== Arabidopsis thaliana Fanconi anemia group I-like protein (At5g49110) [AT5G49110] ==

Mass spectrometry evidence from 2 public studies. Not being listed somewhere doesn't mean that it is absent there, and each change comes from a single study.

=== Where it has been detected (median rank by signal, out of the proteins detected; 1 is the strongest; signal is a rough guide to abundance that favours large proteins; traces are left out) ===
whole plant; no. 4500 of 7700 (2 studies, 2200 to 6900)

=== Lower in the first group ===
Arabidopsis thaliana plants | nitrogen starvation vs control with nitrogen, in atg5 knockout | 1.8× (n=4)
Arabidopsis thaliana plants | nitrogen starvation vs control with nitrogen, in atg7 knockout | 1.7× (n=4)